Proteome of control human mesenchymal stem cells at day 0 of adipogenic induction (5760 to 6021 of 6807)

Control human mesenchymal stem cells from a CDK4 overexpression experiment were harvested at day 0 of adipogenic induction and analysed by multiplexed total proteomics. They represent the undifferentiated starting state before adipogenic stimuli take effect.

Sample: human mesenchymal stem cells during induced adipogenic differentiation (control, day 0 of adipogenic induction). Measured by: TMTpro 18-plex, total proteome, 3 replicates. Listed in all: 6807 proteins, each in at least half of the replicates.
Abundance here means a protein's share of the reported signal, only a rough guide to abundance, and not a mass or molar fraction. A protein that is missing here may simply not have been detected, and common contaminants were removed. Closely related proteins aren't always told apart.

| rank | gene | name | abundance (ppm) |
| --- | --- | --- | --- |
| 5760 | LPIN3 | Phosphatidate phosphatase LPIN3 | 17 |
| 5761 | CEP43 | Centrosomal protein 43 | 17 |
| 5762 | PCBD2 | Pterin-4-alpha-carbinolamine dehydratase 2 | 17 |
| 5763 | UNC13C | Protein unc-13 homolog C | 17 |
| 5764 | RHOB | Rho-related GTP-binding protein RhoB | 17 |
| 5765 | RPS27 | Small ribosomal subunit protein eS27 | 17 |
| 5766 | UPRT | Uracil phosphoribosyltransferase homolog | 17 |
| 5767 | MLPH | Melanophilin | 17 |
| 5768 | SAR1B | Small COPII coat GTPase SAR1B | 17 |
| 5769 | MCFD2 | Multiple coagulation factor deficiency protein 2 | 17 |
| 5770 | DHX35 | Probable ATP-dependent RNA helicase DHX35 | 17 |
| 5771 | HAUS4 | HAUS augmin-like complex subunit 4 | 17 |
| 5772 | FAM180A | Protein FAM180A | 17 |
| 5773 | SMARCD3 | SWI/SNF-related matrix-associated actin-dependent regulator of chromatin subfamily D member 3 | 17 |
| 5774 | TMEM160 | Transmembrane protein 160 | 17 |
| 5775 | DYNLT1 | Dynein light chain Tctex-type 1 | 17 |
| 5776 | GRM8 | Metabotropic glutamate receptor 8 | 17 |
| 5777 | AGO1 | Protein argonaute-1 | 17 |
| 5778 | RASSF8 | Ras association domain-containing protein 8 | 17 |
| 5779 | VPS37C | Vacuolar protein sorting-associated protein 37C | 17 |
| 5780 | ITPRIPL2 | Inositol 1,4,5-trisphosphate receptor-interacting protein-like 2 | 17 |
| 5781 | KIF2C | Kinesin-like protein KIF2C | 17 |
| 5782 | ASDURF | ASNSD1 upstream open reading frame protein | 17 |
| 5783 | CMIP | C-Maf-inducing protein | 17 |
| 5784 | CCNYL1 | Cyclin-Y-like protein 1 | 17 |
| 5785 | UNG | Uracil-DNA glycosylase | 17 |
| 5786 | PPL | Periplakin | 17 |
| 5787 | COX7C | Cytochrome c oxidase subunit 7C, mitochondrial | 17 |
| 5788 | ZNF738 | Zinc finger protein 738 | 17 |
| 5789 | NUF2 | Kinetochore protein Nuf2 | 17 |
| 5790 | PSEN1 | Presenilin-1 | 17 |
| 5791 | NCKIPSD | NCK-interacting protein with SH3 domain | 17 |
| 5792 | TBX21 | T-box transcription factor TBX21 | 17 |
| 5793 | EPC1 | Enhancer of polycomb homolog 1 | 17 |
| 5794 | CHP1 | Calcineurin B homologous protein 1 | 17 |
| 5795 | KCNQ5 | Potassium voltage-gated channel subfamily KQT member 5 | 17 |
| 5796 | ACTN2 | Alpha-actinin-2 | 17 |
| 5797 | CTAGE1 | cTAGE family member 2 | 17 |
| 5798 | MYSM1 | Deubiquitinase MYSM1 | 17 |
| 5799 | AHR | Aryl hydrocarbon receptor | 17 |
| 5800 | CXorf38 | Uncharacterized protein CXorf38 | 17 |
| 5801 | PRPF38A | Pre-mRNA-splicing factor 38A | 17 |
| 5802 | SLC16A4 | Monocarboxylate transporter 5 | 17 |
| 5803 | KLHL20 | Kelch-like protein 20 | 17 |
| 5804 | DVL2 | Segment polarity protein dishevelled homolog DVL-2 | 17 |
| 5805 | JMJD8 | JmjC domain-containing protein 8 | 17 |
| 5806 | PEX5 | Peroxisomal targeting signal 1 receptor | 17 |
| 5807 | UBE2D1 | Ubiquitin-conjugating enzyme E2 D1 | 17 |
| 5808 | ZNF417 | Zinc finger protein 417 | 17 |
| 5809 | TRPV4 | Transient receptor potential cation channel subfamily V member 4 | 17 |
| 5810 | RPL26L1 | Ribosomal protein uL24-like | 17 |
| 5811 | SSNA1 | Microtubule nucleation factor SSNA1 | 17 |
| 5812 | TMUB2 | Transmembrane and ubiquitin-like domain-containing protein 2 | 17 |
| 5813 | TWSG1 | Twisted gastrulation protein homolog 1 | 17 |
| 5814 | PHLDA3 | Pleckstrin homology-like domain family A member 3 | 17 |
| 5815 | CCDC92 | Coiled-coil domain-containing protein 92 | 17 |
| 5816 | ZDHHC3 | Palmitoyltransferase ZDHHC3 | 17 |
| 5817 | CEP128 | Centrosomal protein of 128 kDa | 17 |
| 5818 | UBXN7 | UBX domain-containing protein 7 | 17 |
| 5819 | CEP44 | Centrosomal protein of 44 kDa | 17 |
| 5820 | GPAT3 | Glycerol-3-phosphate acyltransferase 3 | 17 |
| 5821 | ANAPC16 | Anaphase-promoting complex subunit 16 | 17 |
| 5822 | BORCS5 | BLOC-1-related complex subunit 5 | 17 |
| 5823 | HEATR5B | HEAT repeat-containing protein 5B | 17 |
| 5824 | ERC2 | ERC protein 2 | 17 |
| 5825 | MRPL57 | Large ribosomal subunit protein mL63 | 17 |
| 5826 | PDCD1LG2 | Programmed cell death 1 ligand 2 | 16 |
| 5827 | CACUL1 | CDK2-associated and cullin domain-containing protein 1 | 16 |
| 5828 | TMED1 | Transmembrane emp24 domain-containing protein 1 | 16 |
| 5829 | TBC1D24 | TBC1 domain family member 24 | 16 |
| 5830 | TNFRSF10D | Tumor necrosis factor receptor superfamily member 10D | 16 |
| 5831 | GRK2 | Beta-adrenergic receptor kinase 1 | 16 |
| 5832 | GSTM1 | Glutathione S-transferase Mu 1 | 16 |
| 5833 | TINF2 | TERF1-interacting nuclear factor 2 | 16 |
| 5834 | PABIR1 | PPP2R1A-PPP2R2A-interacting phosphatase regulator 1 | 16 |
| 5835 | HSD17B2 | 17-beta-hydroxysteroid dehydrogenase type 2 | 16 |
| 5836 | KCTD10 | BTB/POZ domain-containing adapter for CUL3-mediated RhoA degradation protein 3 | 16 |
| 5837 | TMEM135 | Transmembrane protein 135 | 16 |
| 5838 | PRPF40B | Pre-mRNA-processing factor 40 homolog B | 16 |
| 5839 | GNPTAB | N-acetylglucosamine-1-phosphotransferase subunits alpha/beta | 16 |
| 5840 | MSTO1 | Protein misato homolog 1 | 16 |
| 5841 | ATXN7L3 | Ataxin-7-like protein 3 | 16 |
| 5842 | FAM171A1 | Protein FAM171A1 | 16 |
| 5843 | COX11 | Cytochrome c oxidase assembly protein COX11, mitochondrial | 16 |
| 5844 | KLF13 | Krueppel-like factor 13 | 16 |
| 5845 | DGKD | Diacylglycerol kinase delta | 16 |
| 5846 | C17orf75 | Protein Njmu-R1 | 16 |
| 5847 | ZNRF1 | E3 ubiquitin-protein ligase ZNRF1 | 16 |
| 5848 | RSBN1L | Lysine-specific demethylase RSBN1L | 16 |
| 5849 | PHF21A | PHD finger protein 21A | 16 |
| 5850 | EPHX2 | Bifunctional epoxide hydrolase 2 | 16 |
| 5851 | ZNF771 | Zinc finger protein 771 | 16 |
| 5852 | ATP7A | Copper-transporting ATPase 1 | 16 |
| 5853 | RABL6 | Rab-like protein 6 | 16 |
| 5854 | LYPLAL1 | Lysophospholipase-like protein 1 | 16 |
| 5855 | SLC9A7 | Sodium/hydrogen exchanger 7 | 16 |
| 5856 | CCDC43 | Coiled-coil domain-containing protein 43 | 16 |
| 5857 | FBH1 | F-box DNA helicase 1 | 16 |
| 5858 | TRIM16 | Tripartite motif-containing protein 16 | 16 |
| 5859 | ARSD | Arylsulfatase D | 16 |
| 5860 | PAXIP1 | PAX-interacting protein 1 | 16 |
| 5861 | MYEF2 | Myelin expression factor 2 | 16 |
| 5862 | ATG2B | Autophagy-related protein 2 homolog B | 16 |
| 5863 | TADA3 | Transcriptional adapter 3 | 16 |
| 5864 | MBLAC2 | Acyl-coenzyme A thioesterase MBLAC2 | 16 |
| 5865 | APCDD1L | Protein APCDD1-like | 16 |
| 5866 | CPEB1 | Cytoplasmic polyadenylation element-binding protein 1 | 16 |
| 5867 | ST3GAL2 | CMP-N-acetylneuraminate-beta-galactosamide-alpha-2,3-sialyltransferase 2 | 16 |
| 5868 | TRIM37 | E3 ubiquitin-protein ligase TRIM37 | 16 |
| 5869 | NSL1 | Kinetochore-associated protein NSL1 homolog | 16 |
| 5870 | NEMP1 | Nuclear envelope integral membrane protein 1 | 16 |
| 5871 | RAB3D | Ras-related protein Rab-3D | 16 |
| 5872 | ZNF217 | Zinc finger protein 217 | 16 |
| 5873 | SNX13 | Sorting nexin-13 | 16 |
| 5874 | GEMIN7 | Gem-associated protein 7 | 16 |
| 5875 | EEF1A2 | Elongation factor 1-alpha 2 | 16 |
| 5876 | GEMIN2 | Gem-associated protein 2 | 16 |
| 5877 | ABCC5 | ATP-binding cassette sub-family C member 5 | 16 |
| 5878 | SLIT3 | Slit homolog 3 protein | 16 |
| 5879 | UGCG | Ceramide glucosyltransferase | 16 |
| 5880 | CYLD | Ubiquitin carboxyl-terminal hydrolase CYLD | 16 |
| 5881 | TRIT1 | tRNA dimethylallyltransferase | 16 |
| 5882 | MANEA | Glycoprotein endo-alpha-1,2-mannosidase | 16 |
| 5883 | LRP6 | Low-density lipoprotein receptor-related protein 6 | 16 |
| 5884 | PORCN | Protein-serine O-palmitoleoyltransferase porcupine | 16 |
| 5885 | CXCL1 | Growth-regulated alpha protein | 16 |
| 5886 | PLD3 | 5'-3' exonuclease PLD3 | 16 |
| 5887 | LYSMD3 | LysM and putative peptidoglycan-binding domain-containing protein 3 | 16 |
| 5888 | MAPK13 | Mitogen-activated protein kinase 13 | 16 |
| 5889 | DSN1 | Kinetochore-associated protein DSN1 homolog | 16 |
| 5890 | VHL | von Hippel-Lindau disease tumor suppressor | 16 |
| 5891 | KLHL26 | Kelch-like protein 26 | 16 |
| 5892 | TARS3 | Threonine--tRNA ligase 2, cytoplasmic | 16 |
| 5893 | MAP1LC3B2 | Microtubule-associated protein 1 light chain 3 beta 2 | 16 |
| 5894 | TCEAL1 | Transcription elongation factor A protein-like 1 | 16 |
| 5895 | WDR47 | WD repeat-containing protein 47 | 16 |
| 5896 | L3HYPDH | Trans-3-hydroxy-L-proline dehydratase | 16 |
| 5897 | PTER | N-acetyltaurine hydrolase | 16 |
| 5898 | KIAA1191 | Putative monooxygenase p33MONOX | 16 |
| 5899 | HPS1 | BLOC-3 complex member HPS1 | 16 |
| 5900 | PLAC9 | Placenta-specific protein 9 | 16 |
| 5901 | NEURL4 | Neuralized-like protein 4 | 16 |
| 5902 | TTC38 | Tetratricopeptide repeat protein 38 | 16 |
| 5903 | GPAM | Glycerol-3-phosphate acyltransferase 1, mitochondrial | 16 |
| 5904 | RBM43 | RNA-binding protein 43 | 16 |
| 5905 | MRPL10 | Large ribosomal subunit protein uL10m | 16 |
| 5906 | WDTC1 | WD and tetratricopeptide repeats protein 1 | 16 |
| 5907 | DOT1L | Histone-lysine N-methyltransferase, H3 lysine-79 specific | 16 |
| 5908 | NXN | Nucleoredoxin | 16 |
| 5909 | SERF1A | Small EDRK-rich factor 1 | 16 |
| 5910 | BCAS3 | BCAS3 microtubule associated cell migration factor | 16 |
| 5911 | GNE | Bifunctional UDP-N-acetylglucosamine 2-epimerase/N-acetylmannosamine kinase | 16 |
| 5912 | DCAF5 | DDB1- and CUL4-associated factor 5 | 15 |
| 5913 | DDHD1 | Phospholipase DDHD1 | 15 |
| 5914 | PCGF6 | Polycomb group RING finger protein 6 | 15 |
| 5915 | DDX4 | Probable ATP-dependent RNA helicase DDX4 | 15 |
| 5916 | ZMYM1 | Zinc finger MYM-type protein 1 | 15 |
| 5917 | NEIL1 | Endonuclease 8-like 1 | 15 |
| 5918 | SV2A | Synaptic vesicle glycoprotein 2A | 15 |
| 5919 | FADS1 | Acyl-CoA (8-3)-desaturase | 15 |
| 5920 | MON1B | Vacuolar fusion protein MON1 homolog B | 15 |
| 5921 | GTF2H3 | General transcription factor IIH subunit 3 | 15 |
| 5922 | CD320 | CD320 antigen | 15 |
| 5923 | TMEM106B | Transmembrane protein 106B | 15 |
| 5924 | SNPH | Syntaphilin | 15 |
| 5925 | LZTFL1 | Leucine zipper transcription factor-like protein 1 | 15 |
| 5926 | HSD17B7 | 3-keto-steroid reductase/17-beta-hydroxysteroid dehydrogenase 7 | 15 |
| 5927 | PKP4 | Plakophilin-4 | 15 |
| 5928 | AKR1C2 | Aldo-keto reductase family 1 member C2 | 15 |
| 5929 | ADNP2 | Activity-dependent neuroprotector homeobox protein 2 | 15 |
| 5930 | PXDC1 | PX domain-containing protein 1 | 15 |
| 5931 | GRK6 | G protein-coupled receptor kinase 6 | 15 |
| 5932 | LYRM4 | LYR motif-containing protein 4 | 15 |
| 5933 | NSUN5 | 28S rRNA (cytosine-C(5))-methyltransferase | 15 |
| 5934 | HLTF | Helicase-like transcription factor | 15 |
| 5935 | CPNE2 | Copine-2 | 15 |
| 5936 | DMAC2L | ATP synthase subunit s, mitochondrial | 15 |
| 5937 | DPF3 | Zinc finger protein DPF3 | 15 |
| 5938 | STXBP6 | Syntaxin-binding protein 6 | 15 |
| 5939 | PSMG3 | Proteasome assembly chaperone 3 | 15 |
| 5940 | HPS3 | BLOC-2 complex member HPS3 | 15 |
| 5941 | SMURF1 | E3 ubiquitin-protein ligase SMURF1 | 15 |
| 5942 | NFATC1 | Nuclear factor of activated T-cells, cytoplasmic 1 | 15 |
| 5943 | YY2 | Transcription factor YY2 | 15 |
| 5944 | RASSF1 | Ras association domain-containing protein 1 | 15 |
| 5945 | ADAMTS14 | A disintegrin and metalloproteinase with thrombospondin motifs 14 | 15 |
| 5946 | HAGH | Hydroxyacylglutathione hydrolase, mitochondrial | 15 |
| 5947 | PKN1 | Serine/threonine-protein kinase N1 | 15 |
| 5948 | SNX21 | Sorting nexin-21 | 15 |
| 5949 | SNAPIN | SNARE-associated protein Snapin | 15 |
| 5950 | HMCES | Abasic site processing protein HMCES | 15 |
| 5951 | SEC23B | Protein transport protein Sec23B | 15 |
| 5952 | P3H2 | Prolyl 3-hydroxylase 2 | 15 |
| 5953 | SUMO3 | Small ubiquitin-related modifier 3 | 15 |
| 5954 | OGN | Mimecan | 15 |
| 5955 | TXNDC15 | Thioredoxin domain-containing protein 15 | 15 |
| 5956 | MAP7D2 | MAP7 domain-containing protein 2 | 15 |
| 5957 | GRPEL2 | GrpE protein homolog 2, mitochondrial | 15 |
| 5958 | MYL6B | Myosin light chain 6B | 15 |
| 5959 | STX2 | Syntaxin-2 | 15 |
| 5960 | IL6 | Interleukin-6 | 15 |
| 5961 | LIPG | Endothelial lipase | 15 |
| 5962 | ORC3 | Origin recognition complex subunit 3 | 15 |
| 5963 | ABHD17A | Alpha/beta hydrolase domain-containing protein 17A | 15 |
| 5964 | B3GLCT | Beta-1,3-glucosyltransferase | 15 |
| 5965 | TMEM59 | Transmembrane protein 59 | 15 |
| 5966 | NIPSNAP3A | Protein NipSnap homolog 3A | 15 |
| 5967 | SMG8 | Nonsense-mediated mRNA decay factor SMG8 | 15 |
| 5968 | MAPKAP1 | Target of rapamycin complex 2 subunit MAPKAP1 | 15 |
| 5969 | ULK1 | Serine/threonine-protein kinase ULK1 | 15 |
| 5970 | SMPD1 | Sphingomyelin phosphodiesterase | 15 |
| 5971 | CREB3L2 | Cyclic AMP-responsive element-binding protein 3-like protein 2 | 15 |
| 5972 | UBL7 | Ubiquitin-like protein 7 | 15 |
| 5973 | CLCN2 | Chloride channel protein 2 | 15 |
| 5974 | ALAD | Delta-aminolevulinic acid dehydratase | 15 |
| 5975 | ZNF808 | Zinc finger protein 808 | 15 |
| 5976 | NFKBIZ | NF-kappa-B inhibitor zeta | 15 |
| 5977 | ARMCX5 | Armadillo repeat-containing X-linked protein 5 | 15 |
| 5978 | YRDC | Threonylcarbamoyl-AMP synthase | 15 |
| 5979 | MED7 | Mediator of RNA polymerase II transcription subunit 7 | 15 |
| 5980 | MADD | MAP kinase-activating death domain protein | 15 |
| 5981 | ABCA8 | ABC-type organic anion transporter ABCA8 | 15 |
| 5982 | PLA2R1 | Secretory phospholipase A2 receptor | 15 |
| 5983 | MIGA2 | Mitoguardin 2 | 15 |
| 5984 | VPS25 | Vacuolar protein-sorting-associated protein 25 | 15 |
| 5985 | CCNL2 | Cyclin-L2 | 15 |
| 5986 | MTRF1 | Peptide chain release factor 1, mitochondrial | 15 |
| 5987 | DYSF | Dysferlin | 15 |
| 5988 | RXRB | Retinoic acid receptor RXR-beta | 15 |
| 5989 | CTU1 | Cytoplasmic tRNA 2-thiolation protein 1 | 15 |
| 5990 | SHISA5 | Protein shisa-5 | 15 |
| 5991 | DNAJC15 | DnaJ homolog subfamily C member 15 | 15 |
| 5992 | CCL20 | C-C motif chemokine 20 | 15 |
| 5993 | DR1 | Protein Dr1 | 15 |
| 5994 | LIN7A | Protein lin-7 homolog A | 15 |
| 5995 | SHKBP1 | SH3KBP1-binding protein 1 | 15 |
| 5996 | CAND2 | Cullin-associated NEDD8-dissociated protein 2 | 15 |
| 5997 | ARNT | Aryl hydrocarbon receptor nuclear translocator | 14 |
| 5998 | JTB | Protein JTB | 14 |
| 5999 | CSGALNACT2 | Chondroitin sulfate N-acetylgalactosaminyltransferase 2 | 14 |
| 6000 | MTG2 | Mitochondrial ribosome-associated GTPase 2 | 14 |
| 6001 | PMM1 | Phosphomannomutase 1 | 14 |
| 6002 | TEAD2 | Transcriptional enhancer factor TEF-4 | 14 |
| 6003 | RAD23A | UV excision repair protein RAD23 homolog A | 14 |
| 6004 | TRIAP1 | TP53-regulated inhibitor of apoptosis 1 | 14 |
| 6005 | HIF1AN | Hypoxia-inducible factor 1-alpha inhibitor | 14 |
| 6006 | SPRYD3 | SPRY domain-containing protein 3 | 14 |
| 6007 | RIOK3 | Serine/threonine-protein kinase RIO3 | 14 |
| 6008 | ZNF407 | Zinc finger protein 407 | 14 |
| 6009 | IFT172 | Intraflagellar transport protein 172 homolog | 14 |
| 6010 | STAG2 | Cohesin subunit SA-2 | 14 |
| 6011 | ITPA | Inosine triphosphate pyrophosphatase | 14 |
| 6012 | ADAMTS7 | A disintegrin and metalloproteinase with thrombospondin motifs 7 | 14 |
| 6013 | LURAP1L | Leucine rich adaptor protein 1-like | 14 |
| 6014 | GPR89B | Golgi pH regulator B | 14 |
| 6015 | URGCP | Up-regulator of cell proliferation | 14 |
| 6016 | TMEM258 | Dolichyl-diphosphooligosaccharide--protein glycosyltransferase subunit TMEM258 | 14 |
| 6017 | DPY19L1 | Protein C-mannosyl-transferase DPY19L1 | 14 |
| 6018 | ATXN7L3B | Ataxin-7-like protein 3B | 14 |
| 6019 | RAPGEF2 | Rap guanine nucleotide exchange factor 2 | 14 |
| 6020 | EFCAB14 | EF-hand calcium-binding domain-containing protein 14 | 14 |
| 6021 | ATE1 | Arginyl-tRNA--protein transferase 1 | 14 |